**Sus scrofa Tyrosine 3-monooxygenase/tryptophan 5-monooxygenase activation protein eta (YWHAH)**

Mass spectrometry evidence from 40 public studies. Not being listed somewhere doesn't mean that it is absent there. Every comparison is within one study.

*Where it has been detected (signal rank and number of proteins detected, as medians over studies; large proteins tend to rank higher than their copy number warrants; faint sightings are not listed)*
artery [#34 of 2100 (1 study)]
stomach fundus [#41 of 2400 (1 study)]
duodenum [#66 of 3500 (1 study)]
proximal colon [#66 of 3500 (1 study)]
distal colon [#69 of 3200 (1 study)]
ileum [#72 of 3300 (1 study)]
cerebral cortex [#92 of 4600 (1 study)]
cecum [#86 of 3500 (1 study)]
jejunum [#85 of 3500 (1 study)]
lung [#90 of 2800 (2 studies, 73 to 110)]
stomach pylorus [#100 of 3000 (1 study)]
pituitary gland [#160 of 6400 (1 study)]
lung [#160 of 4200 (2 studies, 68 to 260)]
caudate nucleus [#180 of 5100 (1 study)]
longissimus dorsi muscle [#360 of 5100 (1 study)]
left atrium [#370 of 5200 (1 study)]
pancreas [#410 of 6500 (2 studies, 380 to 440)]
right atrium [#380 of 5200 (1 study)]
IPEC-J2 cells (Sus scrofa with Salmonella enterica) [#240 of 2100 (1 study)]
IPEC-J2 cells [#240 of 2000 (1 study)]
pancreatic ductal organoids [#510 of 8300 (1 study)]
lung upper lobe [#310 of 2900 (1 study)]
lung lower lobe [#330 of 3200 (1 study)]
jejunum [#210 of 1300 (1 study)]
airway leukocytes [#300 of 2400 (1 study)]
right ventricle [#450 of 5000 (1 study)]
left ventricle [#460 of 5000 (1 study)]
heart left ventricle [#320 of 2400 (2 studies, 310 to 330)]
jejunum (Sus scrofa domesticus with Porcine epidemic diarrhea virus) [#250 of 1300 (1 study)]
small intestine submucosa [#280 of 1300 (1 study)]
heart [#390 of 2400 (1 study)]
peripheral blood mononuclear cells [#460 of 2800 (1 study)]
endometrium [#620 of 5100 (1 study)]
anterior pituitary cells [#770 of 6400 (1 study)]
skeletal muscle [#560 of 3000 (1 study)]
heart [#400 of 1400 (1 study)]
liver [#720 of 3700 (2 studies, 540 to 900)]
breast [#570 of 2200 (1 study)]
blood plasma [#440 of 1000 (1 study)]
kidney [#820 of 3300 (1 study)]
vocal fold [#650 of 1600 (1 study)]
glomerulus [#680 of 1400 (1 study)]
oocytes [#810 of 1700 (1 study)]
fermented sausage (Sus scrofa with Lactococcus lactis) [#860 of 1900 (1 study)]
granulosa cells [#1500 of 3700 (2 studies, 1400 to 1500)]

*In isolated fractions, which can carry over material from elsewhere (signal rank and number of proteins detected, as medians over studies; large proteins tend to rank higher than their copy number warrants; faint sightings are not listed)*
artery, decellularized extracellular matrix [#120 of 2400 (1 study)]
small intestine, extracellular matrix [#190 of 700 (1 study)]
gastric parietal cells, stimulation-associated vesicles [#360 of 2400 (1 study)]
gastric parietal cells, tubulovesicles [#360 of 2400 (1 study)]
liver, microsomes [#320 of 1600 (1 study)]
kidney, cytosol [#320 of 1600 (1 study)]
seminal plasma, extracellular vesicles [#420 of 1700 (1 study)]

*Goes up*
abdominal sepsis with early APRV vs sham laparotomy, in blood plasma of female Yorkshire pigs depleted of abundant proteins, 36 h into the experiment: 2.3-fold (n=4)

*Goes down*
6 months vs 0 months old, large-body Lijiang pigs, in longissimus dorsi muscle of large-body Lijiang pigs: 3-fold (n=3)
6 months vs 0 months old, small-body Lijiang pigs, in longissimus dorsi muscle of small-body Lijiang pigs: 2.5-fold (n=3)